Zea mays T-complex protein 1 subunit alpha (LOC100283716)

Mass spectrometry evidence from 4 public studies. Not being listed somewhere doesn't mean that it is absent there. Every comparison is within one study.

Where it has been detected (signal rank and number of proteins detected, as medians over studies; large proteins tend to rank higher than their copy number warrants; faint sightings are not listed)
  leaf  no. 160 of 1500 (1 study)
  root (Zea mays with Herbaspirillum seropedicae)  no. 210 of 1000 (1 study)
  root  no. 370 of 1000 (3 studies, 120 to 390)